PF3D7_1302000 EMP1-trafficking protein, Plasmodium falciparum [Q8IEI6]

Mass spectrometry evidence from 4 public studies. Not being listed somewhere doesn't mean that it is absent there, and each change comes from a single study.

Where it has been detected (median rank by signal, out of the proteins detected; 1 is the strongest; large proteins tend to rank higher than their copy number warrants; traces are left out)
cultured cells | #910 of 3800 (2 studies, 530 to 1300)
asexual blood stage (Plasmodium falciparum with Homo sapiens) | #1200 of 5900 (1 study)
gametocytes | #1600 of 4300 (1 study)
cultured cells (Plasmodium falciparum with Homo sapiens) | #1300 of 2500 (1 study)